== TRUB1, Pseudouridylate synthase TRUB1, Homo sapiens (entries 1 to 237 of 475) ==

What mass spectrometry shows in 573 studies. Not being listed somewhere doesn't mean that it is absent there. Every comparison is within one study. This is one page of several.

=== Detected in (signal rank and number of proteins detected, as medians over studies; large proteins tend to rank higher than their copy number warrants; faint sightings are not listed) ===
• iPSC-derived midbrain progenitor cells | rank 940 of 6700 (1 study)
• exocrine pancreas parenchyma | rank 1200 of 5900 (1 study)
• SEM cells | rank 1400 of 8100 (1 study)
• NCM460 cells | rank 670 of 1300 (1 study)
• Huh7 cells (Homo sapiens with MERS coronavirus) | rank 1500 of 6900 (1 study)
• 22Rv1 cells | rank 1400 of 5600 (6 studies, 740 to 3600)
• EGI-1 cells | rank 1400 of 5800 (1 study)
• mammary epithelial and breast cancer cell lines | rank 1300 of 4300 (1 study)
• HaCaT cells (Homo sapiens with Human alphaherpesvirus 1) | rank 1500 of 5800 (1 study)
• iPSC-derived dopaminergic neurons | rank 1900 of 8800 (1 study)
• NCI-H929 cells | rank 1900 of 8500 (1 study)
• LNCaP cells | rank 1600 of 6100 (6 studies, 1300 to 2100)
• HEK293 Flp-In cells | rank 2000 of 8400 (1 study)
• pancreatic cancer cells | rank 1700 of 6300 (3 studies, 1600 to 3500)
• NB1 cells | rank 2000 of 8300 (2 studies, 1800 to 2300)
• Flp-In 293 cells | rank 2000 of 7700 (1 study)
• testis | rank 1700 of 5700 (1 study)
• myotubes | rank 1600 of 4800 (1 study)
• MAST109 cells | rank 2200 of 8700 (1 study)
• Flp-In T-REx 293 cells | rank 2200 of 8300 (1 study)
• pancreatic stroma | rank 1700 of 5300 (1 study)
• prostate tumor orthograft (Homo sapiens with Mus musculus) | rank 1300 of 3000 (1 study)
• RC-K8 cells | rank 2200 of 7800 (1 study)
• RD cells | rank 2200 of 7700 (2 studies, 1600 to 2700)
• QBI-293 cells | rank 2100 of 7000 (1 study)
• HEK293A cells | rank 1600 of 4400 (1 study)
• VL-17A cells | rank 2000 of 6100 (1 study)
• Mast97 cells | rank 2400 of 8700 (1 study)
• fibroblasts (Homo sapiens with human cytomegalovirus) | rank 2100 of 6600 (1 study)
• PNT1A cells | rank 1900 of 5300 (1 study)
• SK-OV-3 cells | rank 1700 of 4400 (4 studies, 380 to 2600)
• KCNR cells | rank 2400 of 8700 (1 study)
• induced neurons | rank 2300 of 7600 (3 studies, 2000 to 3700)
• BT12 cells | rank 1300 of 2400 (1 study)
• KM12L4a cells | rank 2000 of 5600 (1 study)
• Panc 10.05 cells | rank 2000 of 5500 (1 study)
• A549-ACE2 cells | rank 2100 of 5700 (3 studies, 2000 to 3700)
• SK-BR-3 cells | rank 2100 of 5700 (2 studies, 2000 to 2200)
• prostate cancer cells | rank 2500 of 8400 (2 studies, 2500 to 2600)
• LNCaP AI cells | rank 2300 of 6700 (1 study)
• RKO cells | rank 2300 of 6500 (6 studies, 1700 to 3500)
• A549-ACE2 cells (Homo sapiens with Severe acute respiratory syndrome coronavirus 2) | rank 2100 of 5700 (3 studies, 2100 to 3600)
• T-REx-293 cells | rank 2400 of 7100 (2 studies, 2200 to 2600)
• UM-UC-3 cells | rank 2000 of 5200 (1 study)
• granulosa cells | rank 1700 of 3400 (1 study)
• T-ALL cells | rank 2500 of 7500 (1 study)
• SNU-C5 cells (Homo sapiens with Escherichia coli) | rank 2700 of 9100 (1 study)
• OVSAHO cells | rank 2000 of 5000 (1 study)
• SK-N-SH cells (Homo sapiens with Severe acute respiratory syndrome coronavirus 2) | rank 2000 of 4600 (1 study)
• EBC-1 cells | rank 2500 of 7100 (1 study)
• A2780 cells | rank 2300 of 6100 (4 studies, 1200 to 3100)
• cancer cell lines | rank 2400 of 6900 (2 studies, 1300 to 3600)
• HEK293 cells | rank 2500 of 6900 (35 studies, middle half 2100 to 3000)
• low-grade serous ovarian carcinoma cell lines | rank 2200 of 5500 (1 study)
• HCT116 cells | rank 2300 of 5800 (27 studies, middle half 1900 to 2600)
• EA.hy926 cells | rank 2600 of 7900 (2 studies, 2600 to 2700)
• HEK293T cells | rank 2300 of 5800 (34 studies, middle half 1800 to 2800)
• ovarian clear cell carcinoma cells | rank 2300 of 6100 (1 study)
• COR-L24 cells | rank 2800 of 8500 (1 study)
• ES-2 cells | rank 2100 of 4800 (1 study)
• HL-60 cells | rank 2200 of 5500 (4 studies, 1700 to 3500)
• Expi293F cells | rank 1800 of 3400 (1 study)
• SW1463 cells | rank 2800 of 8600 (1 study)
• SNU-C5 cells | rank 2700 of 8000 (1 study)
• JeKo-1 cells | rank 2300 of 5500 (1 study)
• SCaBER cells | rank 2200 of 5400 (1 study)
• NCI-H23 cells | rank 2200 of 5400 (2 studies, 1500 to 2900)
• adrenal gland | rank 2500 of 6900 (2 studies, 2400 to 2700)
• SW620 cells | rank 2500 of 6700 (4 studies, 2300 to 3100)
• MCF-7 cells | rank 2500 of 6600 (17 studies, middle half 2400 to 2900)
• SK-MEL-147 cells | rank 2800 of 8000 (1 study)
• NALM-6 cells | rank 2800 of 8100 (1 study)
• A375R cells | rank 2300 of 5600 (1 study)
• Jurkat cells | rank 2500 of 6500 (13 studies, middle half 2400 to 2900)
• KM12C cells | rank 2600 of 6800 (1 study)
• HPAC cells | rank 2500 of 6100 (1 study)
• NCI-H1975 cells | rank 2800 of 7900 (1 study)
• JJN-3 cells | rank 2900 of 8400 (1 study)
• DLD-1 cells | rank 2600 of 6600 (5 studies, 2400 to 3100)
• LS1034 cells | rank 2800 of 7900 (1 study)
• A431 cells | rank 2800 of 8000 (2 studies, 2700 to 2900)
• OVCAR-8 cells | rank 2500 of 6300 (2 studies, 2400 to 2600)
• HCCLM3 cells | rank 2400 of 5800 (1 study)
• RH36 cells | rank 2100 of 4300 (1 study)
• KM12SM cells | rank 2600 of 6700 (1 study)
• skin fibroblasts | rank 2600 of 6400 (2 studies, 2500 to 2600)
• RS4;11 cells | rank 2400 of 5800 (1 study)
• NIH:OVCAR-3 cells | rank 2200 of 4900 (1 study)
• IGROV1 cells | rank 2300 of 5200 (1 study)
• HepG2 cells | rank 2700 of 7200 (15 studies, middle half 2300 to 3400)
• iPSC-derived astrocytes | rank 2700 of 6900 (3 studies, 1400 to 4100)
• SK-N-BE(2) cells | rank 2600 of 6600 (2 studies, 2200 to 3000)
• hTERT RPE-1 cells | rank 2700 of 7100 (3 studies, 2400 to 3600)
• OV81.2 cells | rank 2700 of 7200 (1 study)
• SK-MEL-28 cells | rank 3400 of 11000 (1 study)
• MEL202 R625G-DEG cells | rank 2900 of 7900 (1 study)
• MD55A3 cells | rank 2900 of 7700 (1 study)
• IMR-90 cells | rank 2800 of 7500 (1 study)
• CaOV3 cells | rank 2300 of 5000 (1 study)
• A-498 cells | rank 2800 of 7400 (1 study)
• A375 cells | rank 2600 of 6200 (10 studies, middle half 2300 to 3400)
• kidney tubules | rank 2300 of 5000 (1 study)
• HT-1080 cells | rank 3100 of 8500 (2 studies, 3000 to 3100)
• Ishikawa cells | rank 2700 of 6800 (1 study)
• articular chondrocytes | rank 2800 of 7200 (1 study)
• A549-hACE2 cells (Homo sapiens with Severe acute respiratory syndrome coronavirus 2) | rank 2700 of 6700 (1 study)
• BE(2)-C cells | rank 2900 of 7400 (1 study)
• Ramos cells | rank 2700 of 6700 (2 studies, 2500 to 3000)
• HFFF-TERT fibroblasts (Homo sapiens with Human betaherpesvirus 5) | rank 2800 of 7000 (2 studies, 2600 to 3000)
• OCI-Ly1 cells | rank 3000 of 7900 (1 study)
• A549-hACE2 cells | rank 2800 of 6700 (1 study)
• GSC456 glioblastoma stem cells | rank 2800 of 7000 (1 study)
• Panc-1 cells | rank 2700 of 6600 (5 studies, 2300 to 3700)
• chronic lymphocytic leukemia cells | rank 2200 of 4000 (2 studies, 1800 to 2500)
• stem cell-derived cerebral organoids | rank 2500 of 5600 (1 study)
• K029A cells | rank 2800 of 6600 (1 study)
• HT-29 cells | rank 3100 of 8300 (4 studies, 1200 to 4600)
• fibroblasts (Homo sapiens with Human betaherpesvirus 5) | rank 2800 of 6900 (1 study)
• TT cells | rank 3100 of 8100 (1 study)
• MCF10A cells | rank 2900 of 7200 (5 studies, 2300 to 3500)
• KYSE-270 cells | rank 3100 of 8300 (1 study)
• RPE1 cells | rank 2500 of 5100 (2 studies, 2200 to 2700)
• Calu-3 cells | rank 3000 of 7400 (2 studies, 2400 to 3600)
• osteosarcoma cells | rank 2900 of 7100 (1 study)
• SU.86.86 cells | rank 3100 of 7900 (1 study)
• HK-2 cells (Homo sapiens with Severe acute respiratory syndrome coronavirus 2) | rank 2300 of 4300 (1 study)
• OPM-2 cells | rank 3200 of 8100 (1 study)
• skin tumor | rank 2900 of 6500 (1 study)
• HAP1 cells | rank 3000 of 7100 (10 studies, middle half 2200 to 3300)
• giant cell tumor of bone cells | rank 3000 of 7000 (1 study)
• melanoma | rank 3000 of 7300 (3 studies, 2900 to 4300)
• Huh7 cells (Homo sapiens with SARS coronavirus) | rank 2900 of 6500 (1 study)
• MM.1S cells | rank 3000 of 6800 (5 studies, 2700 to 3100)
• BLM cells | rank 3100 of 7700 (1 study)
• MFM223 and MDA-MB-231 cells | rank 3000 of 6900 (1 study)
• ACHN cells | rank 2100 of 3400 (1 study)
• renal proximal tubular epithelial cells | rank 3100 of 7500 (1 study)
• prefrontal cortex | rank 3300 of 8500 (1 study)
• H460 cells | rank 2900 of 6500 (1 study)
• A549 cells (Homo sapiens with Severe acute respiratory syndrome coronavirus 2) | rank 2800 of 6000 (2 studies, 2500 to 3100)
• Merkel cell carcinoma xenograft tumor (Homo sapiens with Mus musculus) | rank 3700 of 11000 (1 study)
• induced pluripotent stem cells | rank 3200 of 7800 (12 studies, middle half 2900 to 3400)
• MIA PaCa-2 cells | rank 2800 of 6100 (7 studies, 2000 to 3600)
• PEO1 cells | rank 2900 of 6300 (1 study)
• renal proximal tubular epithelial cells (Homo sapiens with BK polyomavirus) | rank 3100 of 7500 (1 study)
• OV231 cells | rank 3100 of 7200 (1 study)
• A549 cells (Homo sapiens with Simian adenovirus Y25 with Severe acute respiratory syndrome coronavirus 2) | rank 2900 of 6400 (1 study)
• neural stem cells | rank 3300 of 8400 (2 studies, 3200 to 3500)
• MV4-11 cells | rank 3300 of 8400 (2 studies, 3200 to 3400)
• iPSC-derived myoblasts | rank 2800 of 5700 (1 study)
• stem cell-derived islets | rank 2500 of 4700 (1 study)
• T47D cells | rank 2700 of 5600 (3 studies, 2300 to 3800)
• SKOV3-IP1 cells | rank 2900 of 6300 (1 study)
• OVCAR-3 cells | rank 3400 of 8700 (2 studies)
• proximal tubular epithelial cells | rank 2900 of 6400 (1 study)
• NCI-H292 cells | rank 2800 of 6000 (1 study)
• 92-1 cells | rank 2000 of 2900 (1 study)
• iPSC-derived endothelial cells | rank 3000 of 6700 (1 study)
• LS180 cells | rank 3900 of 11000 (1 study)
• colon cancer cells | rank 2900 of 6100 (1 study)
• A549 cells (Homo sapiens with Influenza A virus) | rank 3100 of 7100 (4 studies, 2300 to 3800)
• urothelial cells | rank 3200 of 7500 (1 study)
• intestinal epithelial cell monolayers | rank 2800 of 5500 (1 study)
• NCI-H660 cells | rank 3700 of 9500 (1 study)
• MRC-5 cells (Homo sapiens with Simian adenovirus Y25 with Severe acute respiratory syndrome coronavirus 2) | rank 2900 of 5900 (1 study)
• MRC-5 cells | rank 2900 of 5900 (1 study)
• PC-3 cells | rank 3100 of 6900 (7 studies, 1400 to 4200)
• T cells | rank 2700 of 4900 (2 studies, 2600 to 2700)
• SW480 and SW620 cells | rank 2300 of 3700 (1 study)
• A549 cells | rank 3100 of 6500 (21 studies, middle half 2800 to 3600)
• AML cells | rank 3000 of 6200 (2 studies, 2400 to 3600)
• AsPC-1 cells | rank 3100 of 6700 (1 study)
• AC16 cells | rank 3100 of 6500 (2 studies, 2800 to 3300)
• embryonic stem cells | rank 3500 of 8100 (4 studies, 1900 to 4700)
• SaOS-2 cells | rank 2800 of 5400 (2 studies, 2600 to 3100)
• iPSC-derived retinal pigment epithelium | rank 3300 of 7600 (1 study)
• OCI-AML2 cells | rank 2600 of 4400 (1 study)
• OMM2.5 cells | rank 2200 of 3400 (1 study)
• PSN1 cells | rank 3600 of 8900 (1 study)
• Caco-2 cells (Homo sapiens with Severe acute respiratory syndrome coronavirus 2) | rank 3000 of 6100 (2 studies, 2200 to 3900)
• urothelial cells (Homo sapiens with BK polyomavirus) | rank 3400 of 7500 (1 study)
• GP2d cells | rank 3100 of 6200 (1 study)
• ARPE-19 cells | rank 3500 of 8300 (1 study)
• iPSC-derived neurons | rank 3200 of 6900 (5 studies, 2700 to 4100)
• HFFF2 cells (Homo sapiens with Human betaherpesvirus 5) | rank 3200 of 6800 (1 study)
• 1321N1 cells | rank 4100 of 11000 (1 study)
• HFFF2 cells | rank 3200 of 6700 (1 study)
• DAOY cells | rank 3300 of 7000 (1 study)
• Calu-3 cells (Homo sapiens with Severe acute respiratory syndrome coronavirus 2) | rank 3400 of 7400 (3 studies, 2500 to 3700)
• iPSC-derived neural cells | rank 3600 of 8300 (1 study)
• H9 embryonic stem cells | rank 2700 of 4600 (1 study)
• MOLM-13 cells | rank 3200 of 6600 (2 studies, 2300 to 4100)
• SNU-387 cells | rank 3200 of 6300 (2 studies, 2500 to 3800)
• colon organoids | rank 3500 of 7500 (1 study)
• MDA-MB-231-LM2 cells | rank 3000 of 5600 (1 study)
• retinal pigment epithelium | rank 3400 of 7100 (1 study)
• HFFF-TERT fibroblasts (Homo sapiens with human cytomegalovirus) | rank 3400 of 7300 (1 study)
• HD-MB03 cells | rank 2700 of 4300 (2 studies, 2200 to 3100)
• U2OS cells | rank 3400 of 7000 (10 studies, middle half 2500 to 3900)
• neural progenitor cells | rank 3500 of 7500 (2 studies)
• osteoblasts | rank 3400 of 7100 (1 study)
• gastric cancer cell lines | rank 3600 of 7500 (1 study)
• MOLT-4 cells | rank 3100 of 5600 (2 studies, 2800 to 3400)
• Huh7 cells | rank 3600 of 7500 (8 studies, middle half 2900 to 4300)
• limbal epithelial stem cells | rank 2600 of 4100 (1 study)
• anterior lens capsule | rank 3100 of 5500 (1 study)
• SW480 cells | rank 3600 of 7400 (6 studies, 3100 to 3800)
• cultured cancer cells | rank 3800 of 8300 (1 study)
• SH-SY5Y cells | rank 3800 of 8400 (9 studies, middle half 3500 to 4200)
• MDA-MB-415 cells | rank 2600 of 4000 (1 study)
• HaCaT cells | rank 3800 of 8400 (3 studies, 1500 to 4000)
• NB4 cells | rank 3200 of 6000 (1 study)
• LX-2 cells | rank 3600 of 7300 (2 studies, 3500 to 3700)
• MDA-MB-468 cells | rank 3500 of 6700 (3 studies, 2700 to 4300)
• mesangial cells | rank 3500 of 6800 (1 study)
• HBEC3-KT cells | rank 2900 of 4600 (1 study)
• Caco-2 cells | rank 3500 of 6800 (3 studies, 400 to 3800)
• WM239A cells | rank 3600 of 7200 (1 study)
• SK-N-BE(2)-C cells | rank 2900 of 4700 (1 study)
• JHOC-5 cells | rank 3600 of 6900 (2 studies, 2700 to 4400)
• BeWo b30 cells | rank 2700 of 4000 (1 study)
• DU145 cells | rank 3400 of 6200 (2 studies, 3200 to 3600)
• SUM159PT cells | rank 3200 of 5600 (5 studies, 2600 to 4200)
• BT-474 cells | rank 3400 of 6100 (3 studies, 3000 to 3900)
• NCI-H2030 cells | rank 3400 of 6200 (1 study)
• MelJuSo cells | rank 3500 of 6700 (1 study)
• prostate cancer organoids | rank 3700 of 7100 (1 study)
• tumor | rank 3400 of 6200 (1 study)
• colorectal tumor | rank 3900 of 8000 (2 studies, 1900 to 5900)
• kidney tubular epithelial cells | rank 4200 of 9200 (1 study)
• bladder cancer cell lines | rank 3100 of 4900 (1 study)
• colon | rank 3300 of 5600 (2 studies, 2500 to 4100)
• HCT-15 cells | rank 3400 of 5900 (2 studies, 3300 to 3400)
• HMy2.C1R cells | rank 3900 of 7700 (1 study)
• SW1990 cells | rank 3700 of 7000 (1 study)
• KM12 cells | rank 3300 of 5500 (2 studies, 2500 to 4000)
• A549 cells (Homo sapiens with Influenza B virus) | rank 3200 of 5300 (1 study)